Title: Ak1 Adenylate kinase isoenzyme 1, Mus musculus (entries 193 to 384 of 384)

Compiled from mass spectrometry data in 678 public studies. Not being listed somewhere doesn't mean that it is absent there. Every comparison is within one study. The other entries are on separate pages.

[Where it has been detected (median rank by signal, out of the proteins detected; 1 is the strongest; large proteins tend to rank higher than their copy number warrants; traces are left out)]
- ovary  rank 2600 of 6900 (2 studies, 1800 to 3500)
- thymus  rank 2800 of 7900 (2 studies, 260 to 5400)
- Pfa1 cells  rank 2000 of 4100 (1 study)
- mesangial cells  rank 2000 of 3500 (1 study)
- spinal cord stem cell cultures  rank 2300 of 4900 (1 study)
- osteoclasts  rank 2000 of 3400 (1 study)
- E0771 cells  rank 2600 of 6000 (1 study)
- sublingual gland  rank 2100 of 3900 (1 study)
- BV-2 cells  rank 2700 of 6100 (2 studies, 2300 to 3000)
- jejunum  rank 2600 of 5400 (3 studies, 2000 to 3700)
- B16 cells  rank 2600 of 5600 (1 study)
- embryo head  rank 3100 of 7400 (1 study)
- ML-1 cells  rank 3000 of 7000 (1 study)
- RAW264.7 cells  rank 2600 of 5100 (2 studies, 2600 to 2700)
- proximal colon  rank 2900 of 5900 (1 study)
- reprogrammed hepatocytes  rank 2400 of 3800 (1 study)
- liver  rank 3000 of 6000 (23 studies, middle half 2100 to 3800)
- distal colon  rank 3000 of 6000 (1 study)
- Hepa 1-6 cells  rank 3500 of 7800 (1 study)
- neocortex  rank 3000 of 5100 (1 study)
- bone marrow-derived macrophages  rank 3400 of 6400 (2 studies, 2400 to 4500)
- neural stem cells  rank 2800 of 4000 (3 studies, 1500 to 4200)
- retinal progenitor cells  rank 3100 of 4700 (1 study)
- bEnd.3 cells  rank 3300 of 5300 (2 studies, 3200 to 3500)
- BMA3.1A7 cells  rank 3400 of 5500 (1 study)
- MH22a cells  rank 3800 of 6300 (1 study)
- immortalized bone marrow-derived macrophages  rank 3800 of 6300 (1 study)
- hepatoma cells  rank 4600 of 8600 (1 study)
- ileum  rank 4000 of 6100 (1 study)
- posterior presomitic mesoderm  rank 4400 of 7400 (1 study)
- somites  rank 4500 of 7500 (1 study)
- anterior presomitic mesoderm  rank 4500 of 7500 (1 study)
- IMG microglial cells  rank 4800 of 8300 (1 study)
- spinal cord macrophages  rank 5000 of 8400 (1 study)
- mammary xenograft tumor (Homo sapiens with Mus musculus)  rank 5500 of 8100 (1 study)

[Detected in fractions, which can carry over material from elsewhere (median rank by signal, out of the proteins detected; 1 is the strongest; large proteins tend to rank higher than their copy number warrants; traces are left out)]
- skeletal muscle, soluble fraction  rank 15 of 3100 (1 study)
- gastrocnemius muscle, soluble fraction  rank 31 of 4300 (1 study)
- triceps brachii muscle, soluble fraction  rank 23 of 720 (1 study)
- skeletal muscle, cytosol  rank 34 of 1500 (1 study)
- cortical neuron neurites, neurites  rank 82 of 4500 (1 study)
- cerebral cortex, cytosol  rank 140 of 8200 (1 study)
- cortical neuron soma, soma  rank 140 of 5800 (1 study)
- skeletal muscle, myofibrillar fraction  rank 60 of 1100 (1 study)
- skeletal muscle, insoluble fraction  rank 80 of 1800 (1 study)
- hippocampus, cytosol  rank 170 of 7800 (1 study)
- triceps brachii muscle, myofibrillar fraction  rank 41 of 460 (1 study)
- hippocampus, soluble fraction  rank 98 of 1500 (1 study)
- heart, membranes  rank 190 of 3800 (2 studies, 180 to 210)
- lung, nuclear extract  rank 340 of 7400 (1 study)
- heart left ventricle, soluble fraction  rank 270 of 3800 (1 study)
- striatum, synaptosomes  rank 410 of 7800 (1 study)
- brain, membranes  rank 240 of 2300 (2 studies, 130 to 360)
- embryonic fibroblasts, cytoplasm  rank 270 of 2000 (1 study)
- cerebral cortex, synaptosomes  rank 490 of 6400 (2 studies, 380 to 610)
- inferior colliculus, synaptosome-enriched P2 fraction  rank 440 of 4700 (1 study)
- brain, synaptic vesicles  rank 380 of 3100 (1 study)
- brain, mitochondria  rank 370 of 3100 (1 study)
- C2C12 cells, cytoplasm  rank 560 of 6900 (1 study)
- dental epithelium, nucleus  rank 310 of 2000 (1 study)
- MC3T3-E1 osteoblasts, extracellular vesicles  rank 190 of 650 (1 study)
- hippocampus, synaptosomes  rank 490 of 3900 (6 studies, 300 to 630)
- liver, membranes  rank 460 of 3400 (1 study)
- kidney, nuclear extract  rank 680 of 7200 (1 study)
- striatum synaptosomes, synaptosomes  rank 410 of 2500 (1 study)
- striatum, crude synaptosomes  rank 240 of 830 (1 study)
- cortical neurons, membranes  rank 390 of 2100 (1 study)
- brain, synaptoneurosomes  rank 570 of 4300 (1 study)
- frontal cortex, synaptosomes  rank 500 of 3000 (1 study)
- brain, myelin  rank 300 of 1000 (1 study)
- heart, decellularized extracellular matrix  rank 490 of 2600 (1 study)
- synaptosomes  rank 460 of 2300 (2 studies, 460 to 470)
- C2C12 cells, nucleus  rank 740 of 5800 (1 study)
- heart, mitochondria  rank 400 of 1700 (5 studies, 150 to 460)
- lung, soluble fraction  rank 430 of 1900 (1 study)
- hippocampus, FACS-sorted mossy fiber synaptosomes  rank 490 of 2400 (1 study)
- brain, extracellular vesicles  rank 470 of 2100 (3 studies, 290 to 850)
- retina outer nuclear layer, outer nuclear layer  rank 590 of 3200 (1 study)
- brain microvessels, microvascular fragments  rank 1000 of 9100 (1 study)
- MC3T3-E1 cells, matrix vesicles  rank 440 of 1600 (1 study)
- astrocytes, culture medium  rank 640 of 3400 (1 study)
- small intestinal epithelial cells, cytosol  rank 800 of 4900 (1 study)
- embryonic stem cells, nucleus  rank 770 of 4200 (1 study)
- embryonic fibroblasts, membranes  rank 740 of 3700 (1 study)
- hippocampus, P2 membrane fraction  rank 670 of 2900 (1 study)
- dermal microvascular endothelial cells, extracellular vesicles  rank 760 of 3300 (1 study)
- cortical cultures, culture medium (Mus musculus with Human alphaherpesvirus 1)  rank 690 of 2600 (1 study)
- primary myoblasts, cytoplasm  rank 880 of 3800 (1 study)
- retina photoreceptor segments, photoreceptor segments  rank 830 of 3000 (1 study)
- cerebral cortex, synaptoneurosomes  rank 1500 of 8600 (1 study)
- cerebellum, synaptic membranes  rank 880 of 3000 (1 study)
- spinal cord, insoluble fraction  rank 1100 of 3800 (1 study)
- brain and spinal cord, myelin  rank 1200 of 4400 (1 study)
- small intestinal epithelial cells, membranes  rank 1600 of 6400 (1 study)

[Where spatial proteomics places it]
- actin cytoskeleton  E14TG2a cells
- cytoplasm  liver

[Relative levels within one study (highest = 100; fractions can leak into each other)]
- podocytes 100, mesangial cells 6, glomerular endothelial cells 2
- skeletal muscle 100, heart 32, cerebellum 15, telencephalon 15, down to spleen 11
- skeletal muscle 100, muscle-tendon junction 62, tendon 36
- cultured microglia 100, microglia 77, BV-2 cells 1
- brain 100, kidney 28, liver 12
- skeletal muscle 100, heart 36, bone marrow 5, brain 4, down to liver 1
- dorsal spinal cord 100, sciatic nerve 95, paw skin 49, dorsal root ganglion 39
- fractions of neural stem cells: cytosol 100, whole 48, nucleus 19

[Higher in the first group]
- trametinib plus nintedanib (3 days) vs untreated [secreted proteins in concentrated culture supernatant of mouse 9091 pancreatic cancer cells]: 4.5-fold (n=3)
- trametinib plus nintedanib (7 days) vs untreated [secreted proteins in concentrated culture supernatant of mouse 9091 pancreatic cancer cells]: 4.1-fold (n=3)
- 5 days after Trypanosoma brucei brucei infection vs before infection, in haptoglobin-knockout mice [blood plasma of haptoglobin-knockout mice]: 12-fold (n=4)
- 12 days after Trypanosoma brucei brucei infection vs before infection, in haptoglobin-knockout mice [blood plasma of haptoglobin-knockout mice]: quantified only in Hp-/-, infected (n=3)
- 4 weeks vs 1 week of age [brain of C57BL/6J mice]: 2-fold (n=9)
- CD3/CD28 activation for 24 h vs non-stimulated, empty vector [primary CD4+ T cells from mice transduced with an empty vector]: 1.8-fold (n=4)
- CD3/CD28 activation for 48 h vs non-stimulated, empty vector [primary CD4+ T cells from mice transduced with an empty vector]: 2.7-fold (n=4)
- ZNG1 mutant vs wild type, both with Beng50 [cultured mouse cells with mutant ZNG1 vs cultured mouse cells with wild-type ZNG1]: 2.1-fold (n=4)
- Lonp1 siRNA knockdown (48 h) vs non-targeting siRNA [immortalized mouse embryonic fibroblasts]: 1.6-fold (n=3)
- 50 nM rapamycin (40 h) vs DMSO in Ctu1 knockout cells [mouse EPP2 pancreatic cancer cells with doxycycline-induced Cas9]: 1.6-fold (n=5)
- 50 nM rapamycin (40 h) vs DMSO in Elp3 knockout cells [mouse EPP2 pancreatic cancer cells with doxycycline-induced Cas9]: 1.6-fold (n=5)
- unilateral ureteral obstruction vs sham operation [kidney of adult mice]: 2.6-fold (n=5)
- 4 weeks vs 1 week of age [kidney of C57BL/6J mice]: 2.3-fold (n=10)
- postnatal day 1 vs embryonic day 15.5, wild type [whole lenses of postnatal day 1 C57BL/6J mice vs whole lenses of embryonic day 15.5 C57BL/6J mice]: 1.6-fold (n=3)
- CCl4 vs olive oil control [liver of male C57BL/6 mice]: 1.7-fold (n=3)
- hepatocyte Tsc1 knockout vs wild type [livers of adult female mice after 24 h fasting]: 1.5-fold (n=4)
- hepatocyte Tsc1 knockout with RagA GTP vs wild type [livers of adult female mice after 24 h fasting]: 2.9-fold (n=4)
- advanced NASH (fibrotic) vs normal [liver of mice]: quantified only in NASH liver (n=8)
- hepatocyte-specific Atg7 knockout vs control [cytoplasmic fraction of livers from 3-month-old C57BL/6 mice]: 10-fold
- hepatocyte Atg7 knockout with p62 S351A vs control [cytoplasmic fraction of livers from 3-month-old C57BL/6 mice]: 12-fold
- brigatinib vs DMSO [mouse lung tumor-derived cells expressing Eml4-Alk variant 3]: quantified only in V3 brigatinib (n=4)
- Neisseria OMVs (50 µg/mL, 24 h) vs PBS [mouse macrophages in culture]: 1.8-fold (n=3)
- IL-4 vs untreated [cultured primary mouse mast cells]: 2-fold (n=4)
- IgE and IL-4 vs untreated [cultured primary mouse mast cells]: 2.7-fold (n=4)
- tirapazamine-resistant subline (kept in 5 µM tirapazamine) vs parental line [mouse MH22a hepatoma cells]: 3.4-fold (n=3)
- E15.5 vs E14 [neocortex lysate of CD-1 mice]: 3.8-fold (n=3)
- P0 vs E17 [neocortex lysate of CD-1 mice]: 1.5-fold (n=3)
- Psmb7 knockout vs ROSA control knockout, untreated [RAW264.7-Dox-Cas9 mouse macrophage cells with Cas9 induced by doxycycline]: 1.8-fold (n=3)
- Psmb7 knockout vs ROSA control knockout, both stimulated with LPS [RAW264.7-Dox-Cas9 mouse macrophage cells with Cas9 induced by doxycycline]: 2-fold (n=3)
- rd10 retinal degeneration vs wild type, both dark-reared [retina of dark-reared C57BL/6J mice at about postnatal day 37]: 1.6-fold (n=4)
- round spermatids vs late diplotene spermatocytes [sorted male germ cells from mouse testis]: 68-fold (n=3)
- 4 weeks vs 1 week of age [spleen of C57BL/6J mice]: 2.8-fold (n=10)

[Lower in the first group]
- low-quality vs standard-quality feeder layer, medium at 16 h [conditioned medium of lethally irradiated mouse 3T3-J2 fibroblast feeder cells]: 2.1-fold (n=3)
- angiotensin II infusion vs saline [aorta segments of adult male Ldlr-/- mice]: 1.7-fold (n=48)
- high-fat diet vs regular chow diet, 6 months [aorta of Ldlr-deficient mice]: 1.5-fold (n=4)
- sorafenib vs DMSO [C2C12 mouse myotubes]: 2.5-fold (n=3)
- neonatal vs normal-hearing adult [cochleae of male BALB/c mice vs cochleae of adult male BALB/c mice]: 3.7-fold (n=3)
- DSS colitis day 80 vs healthy [decellularized extracellular matrix of colon from mice]: 1.7-fold (n=5)
- CYLD-deficient vs wild-type, day 4 of reprogramming [mouse embryonic fibroblasts and early iPSC colonies during reprogramming with Yamanaka factors]: 1.8-fold (n=3)
- Clpp knockout vs control, both with non-targeting siRNA [immortalized mouse embryonic fibroblasts]: 2.2-fold (n=3)
- 48 h of epiblast-like cell induction vs untreated [mouse embryonic stem cells (E14TG2a) differentiated towards epiblast-like cells]: 1.9-fold (n=4)
- 72 h of epiblast-like cell induction vs untreated [mouse embryonic stem cells (E14TG2a) differentiated towards epiblast-like cells]: 2.6-fold (n=4)
- epiblast-like stem cells (72 h) vs 2iL ground state [mouse E14Tg2a embryonic stem cells]: 1.5-fold (n=3)
- CHIR99021 only (PD0325901 withdrawn) for 3 days vs 2iL [mouse E14Tg2a embryonic stem cells]: 2.2-fold (n=3)
- XO vs XX wild type [female 1.8 XX mouse embryonic stem cells]: 1.7-fold (n=6)
- catalytic-mutant LSD1 (A540E/K662A) rescue vs Lsd1 knockout [mouse CCE embryonic stem cells]: 1.5-fold (n=4)
- Bud23 knockout (Mck-Cre) vs Cre-negative littermate control [hearts of 26-day-old Bud23 fl/fl mice]: 2-fold (n=3)
- Ssbp1 knockout vs control [ultrapure mitochondria isolated from hearts of 17-week-old mice]: 2.1-fold (n=5)
- cardiac-specific Cox10 knockout vs wild type [heart of young mice]: 1.5-fold (n=5)
- Ant1 knockout vs wild type [hearts of C57BL/6J mice]: 1.9-fold (n=3)
- Barth syndrome model vs wild type, both given solvent [heart tissue of mice]: 2.7-fold (n=3)
- AAV wild-type Rbm20 vs PBS, in wild-type mice [hearts of mice]: 1.4-fold (n=4)
- Taz knockout vs wild type, both on regular chow [heart of mice fed regular chow or nicotinamide riboside chow]: 2-fold (n=6)
- Rbm20 R636Q knock-in vs wild type [NP-40 soluble fraction of left ventricles of 14-17 week old mice]: 1.6-fold (n=6)
- LPS (6 h) vs untreated [immortalized mouse macrophages (wild type)]: 2.1-fold (n=3)
- LPS (6 h) vs untreated, in MARCKS knockout cells [immortalized mouse macrophages with CRISPR MARCKS knockout]: 2-fold (n=3)
- LPS (24 h) vs untreated, in MARCKS knockout cells [immortalized mouse macrophages with CRISPR MARCKS knockout]: 2.6-fold (n=3)
- wild-type Citrobacter rodentium infection vs uninfected [intestinal epithelial cells isolated from the colon of mice]: 2-fold (n=2)
- day 21 vs day 7 of osteogenic differentiation [matrix vesicles isolated from extracellular matrix of MC3T3-E1 mouse osteoblast cultures]: 1.4-fold (n=3)
- osmotic stress (sucrose 450 mosm/L, 24 h) vs control medium, both mock transfected [mouse embryonic fibroblast (MEF) cells]: 1.6-fold (n=5)
- osmotic stress (sucrose 450 mosm/L, 24 h) vs control medium, both Bpgm knockdown [mouse embryonic fibroblast (MEF) cells]: 1.6-fold (n=5)
- 24 h 2D culture of primary hepatocytes vs whole liver [primary hepatocytes isolated from liver of adult male C57BL/6NTac mice and 2D-cultured vs liver of adult male C57BL/6NTac mice]: quantified only in Liver (n=8)
- Pkp2 conditional knockout vs control [right ventricle of mice]: 2.1-fold (n=5)
- R6/2 vs non-carrier, both with astrocyte-targeted ZFP [striatum of mice]: 1.6-fold (n=3)
- human aromatase overexpression (AROM+) vs wild type [testis of 11-month-old male mice]: 2-fold (n=3)

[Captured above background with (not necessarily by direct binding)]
- VGLL3-Flag pull-down vs empty vector control, differentiated myotubes [anti-FLAG pull-downs from mouse C2C12 myotubes differentiated for 72 h and transduced with retrovirus]: 2.1-fold (n=3)

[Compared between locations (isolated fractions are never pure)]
- brain capillary fraction vs whole brain lysate [Mus musculus]: 9.2-fold lower (n=4)
- isolated brain endothelial cells vs full brain tissue [Mus musculus]: 5.8-fold lower (n=4)
- cerebellum vs hippocampus, males [Mus musculus synaptic membranes]: 3.3-fold higher (n=4)
- GFP-positive interneurons vs GFP-negative cells, both from sham mice [Mus musculus]: 1.8-fold lower (n=6)
- dorsal spinal cord vs dorsal root ganglia [Mus musculus]: 2.6-fold higher (n=6)
- nuclear extract vs cytosolic fraction [fractions of E14 mouse embryonic stem cells]: 4.1-fold lower (n=2)
- BFP-positive vs reporter-negative cells [FACS-sorted cells from mouse embryonic stem cell-derived gastruloids]: 1.8-fold higher (n=3)
- heart vs skeletal muscle [Mus musculus]: 3.1-fold lower (n=4)
- kidney vs brain [Mus musculus]: 3.6-fold lower (n=2)
- kidney vs liver, ZT4 [Mus musculus nuclear extract]: 17-fold higher (n=3)
- liver vs brain [Mus musculus]: 2-fold lower (n=2)
- liver vs brain [Mus musculus]: 8.5-fold lower (n=2)
- nucleus vs whole cell input [mouse neural stem cells]: 2.4-fold lower (n=4)
- nucleus vs cytosol [mouse neural stem cells]: 5.2-fold lower (n=4)
- podocytes vs endothelial cells [Mus musculus]: 53-fold higher (n=5)
- outer nuclear layer vs photoreceptor segments, in control mice [Mus musculus]: 1.5-fold higher (n=6)
- right atrium vs right ventricle [heart tissue of mice]: 1.6-fold lower (n=3)
- type IIb vs type I fibers [myosin-heavy-chain-immunolabeled, laser-microdissected skeletal muscle fibers from soleus and tibialis anterior of wild-type mice]: 2.2-fold higher (n=15)
- type IIx vs type I fibers [myosin-heavy-chain-immunolabeled, laser-microdissected skeletal muscle fibers from soleus and tibialis anterior of wild-type mice]: 2.1-fold higher (n=13)
- tendon vs central muscle [soleus muscle of mice, dissected into parts]: 2.8-fold lower (n=4)
- tendon vs muscle-tendon junction [soleus muscle of mice, dissected into parts]: 1.8-fold lower (n=4)

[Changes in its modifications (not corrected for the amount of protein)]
- S58 phosphorylation (Q9R0Y5): compound 258 (2 h) vs vehicle (2 h) [muscle bundles of mice]: 5.5-fold higher (n=5)
- S58 phosphorylation (Q9R0Y5): compound 258 (30 min) vs vehicle (30 min) [muscle bundles of mice]: 11-fold higher (n=5)